**GLYMA_12G071600 (Cupin type-1 domain-containing protein), Glycine max**

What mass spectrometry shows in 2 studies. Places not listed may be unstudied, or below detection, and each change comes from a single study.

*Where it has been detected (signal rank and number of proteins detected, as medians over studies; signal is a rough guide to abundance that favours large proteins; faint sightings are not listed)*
  alternative protein food	#14 of 4300 (1 study)
  tofu	#40 of 1300 (1 study)
  miso (microbial community with Glycine max)	#42 of 1200 (1 study)
  tempeh (microbial community with Glycine max)	#60 of 1100 (1 study)